## Human embryonic stem cell-derived hepatocyte-like cells: HNF4A DNA-binding domain deletion versus wild type at day 16 (rows 1–494 of 1484)

Deleting exon 2 of HNF4A removes the DNA-binding domain of this master regulator of hepatocyte genes. Cells lacking it fail to commit to the hepatoblast lineage. Mutant and wild-type clones were compared after 16 days of hepatic differentiation, when wild-type cells are immature hepatocytes.

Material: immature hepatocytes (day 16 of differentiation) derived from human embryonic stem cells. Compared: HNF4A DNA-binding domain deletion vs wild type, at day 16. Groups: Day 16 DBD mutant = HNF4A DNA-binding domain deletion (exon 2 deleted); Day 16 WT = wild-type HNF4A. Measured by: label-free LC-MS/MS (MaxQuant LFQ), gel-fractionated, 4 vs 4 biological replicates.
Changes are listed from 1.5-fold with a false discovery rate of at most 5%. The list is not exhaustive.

Of 3161 proteins compared, 646 were higher and 838 lower in “Day 16 DBD mutant” than in “Day 16 WT”.

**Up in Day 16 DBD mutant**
gene	fold_change	same_direction_in
CRMP1	47x	4/4
AKR1C2	18x	4/4
GPX2	13x	4/4
CARMIL1	13x	4/4
AKR1C1	7.8x	4/4
CDK6	6.3x	4/4
UCHL1	6x	4/4
IRS2	5.5x	4/4
RRM2B	5.1x	4/4
SLC7A11	5x	4/4
GTF3C1	4.6x	4/4
COLEC12	4.6x	4/4
MYL4	4.5x	4/4
SMARCC1	4.4x	4/4
ACYP1	4.2x	4/4
PFDN6	4.2x	4/4
CSNK2A2	4.2x	4/4
RPL26/RPL26L1	4.1x	4/4
TIGAR	4.1x	4/4
SLC7A1	4.1x	4/4
EIF5B	4.1x	4/4
TUBB2B	4x	4/4
PAPSS1	4x	4/4
SLC12A2	3.9x	4/4
HPRT1	3.6x	4/4
EPB41L2	3.5x	4/4
SLC2A3	3.5x	4/4
G6PD	3.4x	4/4
EPB41L1	3.4x	4/4
TCP1	3.2x	4/4
MAP1B	3.2x	4/4
SPTBN2	3.2x	3/3
SRP19	3.2x	4/4
EPHA2	3.1x	4/4
SLC44A2	3.1x	4/4
BTAF1	3.1x	4/4
MAP1A	3x	4/4
LIN28A	3x	4/4
UBE2H	3x	4/4
CCT4	3x	4/4
CCT7	3x	4/4
UPF1	3x	4/4
CYP2S1	2.9x	4/4
GTF2F1	2.9x	4/4
MAP1S	2.9x	4/4
SRXN1	2.9x	4/4
PKM	2.9x	4/4
SLC4A7	2.9x	4/4
CCT3	2.9x	4/4
FKBP4	2.9x	4/4
RALGAPB	2.8x	4/4
EPB41L3	2.8x	4/4
KIF1A	2.8x	4/4
TBCB	2.8x	4/4
WARS1	2.8x	4/4
ISYNA1	2.8x	4/4
SLC7A5	2.8x	4/4
CCT6A	2.8x	4/4
VIM	2.7x	4/4
KRT7	2.7x	4/4
YKT6	2.7x	4/4
PLPP3	2.7x	4/4
PTER	2.7x	4/4
TUBB6	2.7x	4/4
MAP1LC3B/MAP1LC3B2	2.7x	4/4
ALDOA	2.6x	4/4
DTD1	2.6x	4/4
FARP1	2.6x	4/4
LAGE3	2.6x	4/4
NEDD8	2.6x	4/4
NTPCR	2.6x	4/4
HMGB2	2.6x	4/4
CCT8	2.6x	4/4
RBP1	2.6x	4/4
CBFB	2.5x	4/4
RPL18A	2.5x	4/4
RPL21	2.5x	4/4
ADSS2	2.5x	4/4
KIF5B	2.5x	4/4
NT5DC1	2.5x	4/4
DDAH1	2.5x	4/4
TKFC	2.5x	4/4
DCTPP1	2.5x	4/4
ASNS	2.4x	4/4
IQGAP1	2.4x	4/4
RPL17	2.4x	4/4
RPL9	2.4x	4/4
CCT5	2.4x	4/4
LARS1	2.4x	4/4
AIMP2	2.4x	4/4
MYO1C	2.4x	4/4
CCT2	2.4x	4/4
DDAH2	2.4x	4/4
ANK3	2.4x	4/4
LRRC59	2.4x	4/4
SLC6A8	2.4x	4/4
HDDC2	2.3x	4/4
COPS2	2.3x	4/4
PRMT5	2.3x	4/4
AKR1D1	2.3x	4/4
GFPT1	2.3x	4/4
RPLP0/RPLP0P6	2.3x	4/4
PCBD1	2.3x	4/4
TMSB10	2.3x	4/4
LMNA	2.3x	4/4
IPO9	2.3x	4/4
RAB3B	2.3x	4/4
LLGL2	2.3x	4/4
BLVRA	2.3x	4/4
S100A11	2.3x	4/4
PEA15	2.3x	4/4
RPL14	2.3x	4/4
TUBA1A	2.3x	4/4
RPL28	2.3x	4/4
MTAP	2.3x	4/4
IARS1	2.2x	4/4
ITPA	2.2x	4/4
LXN	2.2x	2/2
TXNRD1	2.2x	4/4
UPP1	2.2x	4/4
STMN1	2.2x	4/4
CHMP4B	2.2x	4/4
ARHGAP5	2.2x	4/4
SLK	2.2x	4/4
PHPT1	2.2x	4/4
PTS	2.2x	4/4
PIR	2.2x	4/4
RPL8	2.2x	4/4
UBE2M	2.2x	4/4
RPL27	2.2x	4/4
RPL7A	2.2x	4/4
ZC3H4	2.2x	4/4
GLIPR2	2.2x	4/4
NUDC	2.2x	4/4
WDR77	2.2x	4/4
GCLM	2.2x	4/4
PIN1	2.2x	4/4
ANP32A	2.2x	4/4
ANP32B	2.2x	4/4
YBX3	2.2x	4/4
S100P	2.2x	4/4
RPS6	2.1x	4/4
ABRACL	2.1x	4/4
UBE2I	2.1x	4/4
RPL4	2.1x	4/4
GNL1	2.1x	4/4
PAFAH1B3	2.1x	4/4
PPP1R14B	2.1x	4/4
UBAP2L	2.1x	4/4
DHX15	2.1x	4/4
CAP2	2.1x	4/4
CSNK2B	2.1x	4/4
MAGED2	2.1x	4/4
PFDN1	2.1x	4/4
SLC1A5	2.1x	4/4
ARHGEF10	2.1x	4/4
NARS1	2.1x	4/4
GDI1	2.1x	4/4
PPP1R2B/PPP1R2	2.1x	2/2
EIF4H	2.1x	4/4
SERPINE2	2.1x	4/4
SUB1	2.1x	4/4
GSTO1	2.1x	4/4
DCPS	2.1x	4/4

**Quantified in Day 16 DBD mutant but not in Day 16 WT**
gene	replicates_detected
H2AC6/H2AC25/H2AC4	4/4
NIBAN1	4/4
PLS1	4/4
MCM4	4/4
MSH6	4/4
SLC4A4	4/4
GTF2F2	4/4
NRCAM	4/4
SFN	4/4
DIS3	4/4
NEDD4	4/4
RFT1	4/4
DNMBP	4/4
LZTFL1	4/4
NID2	4/4
FAM98B	4/4
GLMN	4/4
SRA1	4/4
RPL34	4/4
GNAI1	4/4
PSMF1	4/4
EXOC6B	4/4
DSP	4/4
TRRAP	4/4
AAK1	4/4
FAM118B	4/4
EIF2S2	4/4
ARHGEF16	4/4
RBPMS2	4/4
PHLDA3	4/4
RABL6	4/4
PALM	4/4
MAP2	4/4
WDR73	4/4
SC5D	4/4
ANKS1A	4/4
TPPP3	4/4
WIPF2	4/4
CRABP1	4/4
IPO8	4/4
TJAP1	4/4
DPCD	4/4
MICALL1	4/4
ATP6AP1	4/4
NELFE	4/4
SETD1A	4/4
ARHGAP18	4/4
EPB41	4/4
ARHGEF7	4/4
WRNIP1	4/4
CLASP2	4/4
TBCE	4/4
CKS1B	4/4
PRRC2B	4/4
CEP170B	4/4
BBC3	4/4

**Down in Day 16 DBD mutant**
gene	fold_change	same_direction_in
CPS1	5100x	4/4
ANPEP	250x	4/4
GLDC	230x	4/4
HLA-A	32x	3/3
EGFR	24x	4/4
CAT	24x	4/4
HSD17B11	22x	4/4
ACOX1	21x	4/4
LGALS3BP	19x	3/3
ENPEP	18x	4/4
ACOT1/ACOT2	13x	4/4
CNN1	13x	4/4
GGT1/GGT3P/GGT2P	13x	4/4
LCP1	13x	4/4
SLC19A3	13x	4/4
ECI2	12x	4/4
MFGE8	9.5x	4/4
GATM	9.2x	4/4
SYMPK	8.6x	4/4
HSDL2	8.6x	4/4
GLUD1	8.3x	4/4
FTL	8.3x	4/4
ITGA1	8.2x	3/3
REEP6	8.2x	4/4
SLC17A5	8.2x	4/4
DYSF	8x	4/4
ACADSB	7.9x	4/4
ALDH5A1	7.9x	4/4
ACAA1	7.7x	4/4
SDHC	7.5x	3/3
CTSB	6.8x	4/4
CRAT	6.7x	3/3
STOM	6.6x	4/4
LRP2	6.6x	3/3
SIAE	6.5x	4/4
SIDT2	6.4x	3/3
APOE	6.3x	4/4
SDHA	6.1x	4/4
PLIN2	5.9x	4/4
PON2	5.8x	4/4
ALDH6A1	5.3x	4/4
PROM1	5.3x	4/4
OCIAD2	5.2x	4/4
GSTK1	5.2x	4/4
ATP7B	5.2x	2/2
P4HA1	5x	4/4
FDX1	5x	4/4
PTPRF	5x	4/4
IGSF3	4.9x	3/3
STBD1	4.8x	4/4
MYO6	4.8x	4/4
ABCB10	4.8x	4/4
RAB29	4.7x	2/2
SLC25A20	4.7x	4/4
MPC2	4.7x	4/4
OAT	4.7x	4/4
ACADVL	4.7x	4/4
TMEM256	4.6x	4/4
CYB5A	4.6x	4/4
CLN3	4.6x	4/4
GOLM1	4.5x	4/4
HSD17B4	4.5x	4/4
P4HA2	4.5x	4/4
RAB17	4.4x	4/4
ETHE1	4.4x	4/4
ACADS	4.4x	4/4
ETFA	4.3x	4/4
MMUT	4.2x	4/4
HK2	4.1x	4/4
HDHD3	4.1x	4/4
DAG1	4.1x	4/4
NDUFV2	4x	4/4
SLC29A3	4x	4/4
RAB27A	4x	4/4
MGST3	4x	4/4
TMEM65	4x	4/4
ACSL1	3.9x	4/4
TMEM63A	3.9x	4/4
SMPDL3A	3.9x	3/3
INSR	3.9x	2/2
GAMT	3.9x	4/4
LACTB	3.9x	4/4
LRP1	3.8x	4/4
HADH	3.8x	4/4
FUCA2	3.8x	4/4
ETFB	3.8x	4/4
DHRS1	3.8x	3/3
PLBD2	3.8x	4/4
NUP160	3.7x	2/2
ALDH2	3.7x	4/4
CPQ	3.7x	3/3
KMT2D	3.7x	3/3
ITGA3	3.7x	4/4
MT-CYB	3.6x	3/3
OPA1	3.6x	4/4
LAMP2	3.6x	4/4
PRDX3	3.6x	4/4
H6PD	3.6x	4/4
GLUL	3.6x	4/4
GLG1	3.6x	4/4
AK3	3.6x	4/4
ATPAF2	3.5x	4/4
NSDHL	3.5x	4/4
HCCS	3.5x	4/4
MTCH2	3.5x	4/4
FKBP11	3.4x	4/4
ASL	3.4x	2/2
SOD2	3.4x	4/4
PCK2	3.4x	4/4
EPCAM	3.4x	4/4
HPDL	3.4x	4/4
TOMM40	3.4x	4/4
SUCLG2	3.3x	4/4
SQOR	3.3x	4/4
HPGD	3.3x	4/4
SPINT1	3.3x	4/4
STIM1	3.3x	4/4
ARSL	3.3x	4/4
GALT	3.2x	4/4
STX8	3.2x	2/2
FUCA1	3.2x	4/4
ACAT1	3.2x	4/4
CYB5R3	3.2x	4/4
LAMB2	3.2x	4/4
ECH1	3.2x	4/4
GPX4	3.2x	4/4
STX12	3.1x	4/4
CTSL	3.1x	4/4
NPC1	3.1x	4/4
AIFM1	3.1x	4/4
SCO1	3.1x	4/4
POGLUT2	3.1x	2/2
CISD1	3.1x	4/4
NAGLU	3.1x	4/4
ACP2	3.1x	4/4
LAMP1	3.1x	4/4
ACSS3	3.1x	4/4
VDAC1	3.1x	4/4
HMGCL	3.1x	4/4
SLC39A14	3x	4/4
PSAP	3x	4/4
TST	3x	4/4
ACOT13	3x	4/4
LSS	3x	4/4
GNS	3x	4/4
NDUFB5	3x	4/4
ACO2	3x	4/4
GSTA2	3x	4/4
AK4	3x	4/4
PYCR2	3x	3/3
VPS13A	3x	4/4
NDUFB10	2.9x	4/4
DHCR24	2.9x	3/3
ERAP1	2.9x	4/4
CPD	2.9x	4/4
PALM2AKAP2	2.9x	4/4
RAB32	2.9x	3/3
NEU1	2.9x	4/4
PPP1R14A	2.9x	2/2
AGPAT2	2.9x	2/2
GPT2	2.9x	4/4
SCP2	2.8x	4/4
MT-ND5	2.8x	3/3
MCCC2	2.8x	4/4
PITRM1	2.8x	4/4

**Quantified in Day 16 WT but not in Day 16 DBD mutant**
gene	replicates_detected
HMGCS2	4/4
MTTP	4/4
PDZK1/PDZK1P1	4/4
FABP1	4/4
HSD3B1/HSD3B2	4/4
VIL1	4/4
ABAT	4/4
ABCA1	4/4
AMACR	4/4
AGMAT	4/4
IGSF1	4/4
MAOB	4/4
MAT1A	4/4
BDH1	4/4
HGD	4/4
C2orf72	4/4
MID1IP1	4/4
SDHB	4/4
FMO1	4/4
HSD17B2	4/4
MGLL	4/4
CUBN	4/4
DECR2	4/4
HEPH	4/4
CA4	4/4
DUSP9	4/4
ETFDH	4/4
TIMM13	4/4
SLC27A2	4/4
ECHDC2	4/4
FMO5	4/4
UNC93A	4/4
CERS4	4/4
B2M	4/4
GCHFR	4/4
SULT1A1/SULT1A2	4/4
SUOX	4/4
SFXN5	4/4
ENDOG	4/4
ABHD5	4/4
FAM151A	4/4
FTCD	4/4
CYP27A1	4/4
SLC26A2	4/4
DAB2	4/4
MPC1	4/4
SERPINA3	4/4
CEACAM1	4/4
PXMP2	4/4
ABCC3	4/4
CLDN1	4/4
HLA-C	4/4
AKAP1	4/4
SKIC2	4/4
TTC19	4/4
PCDH7	4/4
SLC43A1	4/4
PSMB8	4/4
SMIM1	4/4
SERPING1	4/4
MYL3	4/4
SLC31A1	4/4
DDC	4/4
ACOX2	4/4
SUSD2	4/4
DHRS11	4/4
FBXO6	4/4
SLC2A5	4/4
ACE	4/4
F3	4/4
MECR	4/4
NDUFB8	4/4
SARDH	4/4
GPD1	4/4
FADS2	4/4
ARFGAP1	4/4
ERBB2	4/4
CHDH	4/4
GNPAT	4/4
SARM1	4/4
PLCB3	4/4
DRAM2	4/4
CPE	4/4
HPCAL1/HPCA	4/4
PEX13	4/4
KIAA0319L	4/4
TAPBP	4/4
CNTNAP1	4/4
SLCO2B1	4/4
MERTK	4/4
APOL2	4/4
CPT1A	4/4
TMEM63B	4/4
RUSF1	4/4
SLC16A2	4/4
GFER	4/4
SFXN4	4/4
TCAF1	4/4
EFHD1	4/4
NRP2	4/4
KLRG2	4/4
ILVBL	4/4
MIPEP	4/4
TMEM51	4/4
DDX46	4/4
YIPF1	4/4
UBE2L6	4/4
UGT8	4/4
DAGLA	4/4

Hepatocyte proteins are much lower in the mutant, including carbamoyl-phosphate synthase 1, glycine dehydrogenase and aminopeptidase N. Liver fatty acid-binding protein, MTTP, MAT1A and HMGCS2 were not detected in the mutant. The mutant instead gains neuronal proteins (CRMP1, UCHL1, TUBB2B) and NRF2-type antioxidant enzymes (AKR1C1/2, GPX2, SLC7A11, G6PD). Much of the difference reflects blocked hepatic differentiation rather than direct HNF4A targets, and each genotype is a single clone.